Fer-1-like 6 (C. elegans) (Fer1l6), Mus musculus

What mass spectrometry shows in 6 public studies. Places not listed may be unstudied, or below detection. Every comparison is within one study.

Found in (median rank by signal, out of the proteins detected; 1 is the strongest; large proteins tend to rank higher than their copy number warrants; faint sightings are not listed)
  stomach [no. 1900 of 7700 (2 studies, 640 to 3200)]
  large intestine [no. 3500 of 7300 (1 study)]
  intestinal crypts [no. 2800 of 4100 (1 study)]
  intestinal epithelial cells [no. 3900 of 7300 (1 study)]
  distal colon [no. 3900 of 6000 (1 study)]
  proximal colon [no. 4100 of 5900 (1 study)]

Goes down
  brain of C57BL/6J mice | 4 weeks vs 1 week of age | 2× (n=9)
  intestinal epithelial cells isolated from the colon of mice | wild-type Citrobacter rodentium infection vs uninfected | 1.8× (n=2)
  spleen of C57BL/6J mice | 4 weeks vs 1 week of age | 1.7× (n=10)